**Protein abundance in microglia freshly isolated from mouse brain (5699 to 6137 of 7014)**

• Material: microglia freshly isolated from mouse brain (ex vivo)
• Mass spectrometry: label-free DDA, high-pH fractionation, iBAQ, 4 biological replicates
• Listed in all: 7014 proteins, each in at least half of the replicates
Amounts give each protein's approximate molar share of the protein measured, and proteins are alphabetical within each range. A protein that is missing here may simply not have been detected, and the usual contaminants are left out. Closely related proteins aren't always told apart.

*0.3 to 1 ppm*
• Aass
• Abca1
• Abhd13
• Acyp2
• Adam15
• Adck2
• Adcy7
• Add2
• Adgb
• Adnp2
• Ago4
• Akap12
• Akap5
• Alkbh6
• Ambra1
• Amz2
• Ankh
• Antkmt
• Ap1g2
• Ap5m1
• Apba1
• Apbb2
• Arhgap11a
• Arhgap39
• Arl10
• Arl15
• Arvcf
• Asxl2
• Atat1
• Atn1
• Atp2b4
• Atp9b
• Atrip
• Atxn7l3
• Bclaf3
• Bcor
• Blm
• Bltp2
• Bmal1
• Braf
• Brwd1
• Btd
• C1qtnf4
• C4b
• Cables1
• Cadm2
• Calb2
• Camkk2
• Camkv
• Camp
• Camsap1
• Caskin1
• Castor1
• Cbfa2t2
• Cbfa2t3
• Cbln2
• Ccdc28a
• Ccdc71
• Ccdc85c
• Ccndbp1
• Ccp110
• Ccsap
• Cd37
• Cdadc1
• Cdc42ep1
• Cdca7
• Cdk10
• Cdk17
• Cdkn1c
• Cdyl2
• Cebpd
• Cenatac
• Cerk
• Cfap298
• Cfap410
• Chpf2
• Chst2
• Clcn6
• Clock
• Cmbl
• Cnnm2
• Cnot6l
• Cnst
• Cntnap1
• Cobll1
• Coq10a
• Cpa3
• Crem
• Cth
• Ctif
• Cyb5r4
• Cyp2d11
• Cyp2d26
• Cyp46a1
• Cyp4f3
• D2hgdh
• Dagla
• Dbn1
• Dcaf17
• Dcaf4
• Dhx40
• Dip2a
• Dipk1a
• Dis3l
• Dmxl2
• Dnajc28
• Dock5
• Dolk
• Dop1b
• Dph7
• Dpp6
• Dpysl4
• Dstyk
• Dtx3
• Dtx4
• Dusp11
• Dvl3
• E4f1
• Edem3
• Eepd1
• Efemp1
• Egln1
• Elac1
• Eps8l1
• Evi5l
• Ext2
• Fam193a
• Fam219b
• Fan1
• Fbxl6
• Fchsd1
• Fgfr1op2
• Fmc1
• Fnbp1l
• Galnt3
• Gas8
• Gbp5
• Gemin2
• Ggt5
• Gigyf1
• Golga1
• Gpr183
• Gpr37
• Gprc5b
• Gramd1a
• Grtp1
• Gse1
• Gstm7
• Gtpbp2
• Gtpbp3
• Habp4
• Haghl
• Hdac4
• Helz
• Herpud1
• Hexim2
• Hps3
• Htra1
• Ice1
• Iffo1
• Ifnar2
• Ing2
• Ino80b
• Ino80d
• Inpp4b
• Iqsec2
• Irak2
• Ireb2
• Isg20
• Itpkb
• Itpr1
• Jade3
• Jmjd7
• Jmy
• Kank3
• Katnb1
• Kctd16
• Kctd20
• Kctd5
• Kdm4b
• Kdm4c
• Kdm5b
• Keap1
• Kidins220
• Kif1b
• Kif23
• Klhl11
• Klhl9
• Kmt2c
• Kmt2e
• Kmt5c
• Lama2
• Laptm5
• Large1
• Ldb3
• Leprot
• Lgi3
• Limk2
• Lipt2
• Lmod1
• Lonp2
• Lpgat1
• Lpin1
• Lrba
• Lrrc75a
• Lrrc8a
• Lysmd1
• Madd
• Maml2
• Map3k3
• Map4k3
• Map7
• Mapda
• Mapkap1
• Mcf2l
• Med28
• Mettl9
• Mfng
• Mfsd8
• Mgrn1
• Mical3
• Miga2
• Mink1
• Mllt10
• Mllt6
• Mocs1
• Mocs2
• Mon1a
• Mprip
• Msi1
• Mul1
• Mynn
• Myo7a
• N4bp2l1
• Nav3
• Ncald
• Nccrp1
• Ncoa4
• Nek3
• Nes
• Nfasc
• Nfib
• Ngef
• Nhsl2
• Nol4l
• Nopchap1
• Npat
• Nr2f6
• Omg
• Opalin
• Opcml
• Osbpl7
• Otud5
• P2ry6
• Pacsin3
• Papolg
• Pbx1
• Pcbp3
• PcgF3
• Pcgf5
• Pcgf6
• Pdgfc
• Pdlim2
• Pdpr
• Peak1
• Peli1
• Pgghg
• Pgm5
• Phactr4
• Phyh
• Phyhip
• Pias2
• Pigo
• Pigw
• Pik3c2a
• Pklr
• Plekha5
• Plin4
• Plpp6
• Polr2m
• Pomgnt1
• Ppef2
• Ppfibp2
• Ppp1r12b
• Ppp2r3c
• Ppp6r2
• Prdm10
• Prdm15
• Prg2
• Prkd2
• Prkg1
• Prss50
• Ptp4a3
• Ptpro
• Q8R3C1 – Uncharacterized protein C2orf42 homolog
• Qser1
• Qsox2
• Rab23
• Rab28
• Rad18
• Ralgps2
• Rapgef6
• Rasal1
• Rasip1
• Rbm18
• Rbm43
• Rbm4b
• Rc3h1
• Rdh5
• Rere
• Rest
• Rexo1
• Rffl
• Rftn2
• Rgl3
• Rgp1
• Rgs3
• Rint1
• Rmdn2
• Rnf130
• Rnf185
• Rnf216
• Rnf34
• Rnf6
• Rrm2b
• Rubcnl
• Sat2
• Sclt1
• Scrib
• Sdccag8
• Sema3f
• Sh2b1
• Shkbp1
• Shpk
• Siae
• Siah1b/Siah1a
• Slamf6
• Slc12a5
• Slc25a23
• Slc25a30
• Slc38a9
• Slc9a7
• Slf2
• Slfn5
• Slit2
• Slx4ip
• Smad5
• Smg5
• Smg7
• Snapc1
• Snx10
• Sos1
• Sox10
• Spidr
• Spop
• Srgap3
• Ssbp3
• Stau2
• Stim2
• Stk11
• Stxbp6
• Svil
• Synj2
• Taok2
• Tatdn3
• Tbc1d12
• Tbc1d2b
• Tbc1d8b
• Tceanc
• Tcf20
• Tcf3
• Tchp
• Tdp2
• Tec
• Tfap4
• Tgif1
• Thada
• Tigd2
• Tln2
• Tmco3
• Tmco6
• Tmem101
• Tmem131
• Tmem147
• Tmem186
• Tmem72
• Tmod2
• Tom1l1
• Traf3
• Traf5
• Trim12a
• Trim27
• Trmt10a
• Trmt44
• Tsc2
• Tspan31
• Tspo
• Ttc23l
• Ttc7a
• Ttyh3
• Tubgcp5
• Tubgcp6
• Txlng
• Tyrobp
• Tyw1
• Ube2q2
• Ulk2
• Ulk3
• Usp11
• Vps13a
• Vps54
• Wasl
• Wdr59
• Wrap53
• Wwp1
• Xiap
• Yju2b
• Yod1
• Zbed3
• Zbtb21
• Zbtb33
• Zbtb44
• Zc3h8
• Zdhhc3
• Zfp3
• Zfyve1
• Zkscan8
• Zmat1
• Zmat5
• Znf131
• Znf335
• Znf431
• Znf48
• Znf516
• Znf532
• Znf608
• Znf628
• Zscan25
• Zzef1